== Oryza sativa Os09g0482780 protein (Os09g0482780) ==

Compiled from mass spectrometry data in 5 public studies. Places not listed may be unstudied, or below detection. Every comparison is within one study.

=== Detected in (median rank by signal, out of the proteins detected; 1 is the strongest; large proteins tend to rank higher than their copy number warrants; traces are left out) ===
  seedling	rank 1700 of 4200 (1 study)
  leaf	rank 3900 of 7500 (3 studies, 1300 to 4400)
  shoot	rank 3000 of 4300 (1 study)

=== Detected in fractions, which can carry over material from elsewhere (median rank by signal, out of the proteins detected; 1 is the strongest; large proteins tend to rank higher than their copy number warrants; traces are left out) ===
  shoot, extracellular vesicles	rank 380 of 3900 (1 study)
  shoot, extracellular vesicles (Oryza sativa with Rhizoctonia solani)	rank 900 of 3300 (1 study)

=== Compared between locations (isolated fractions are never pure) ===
  seed vs leaf — Oryza sativa — 8.9-fold lower (n=3)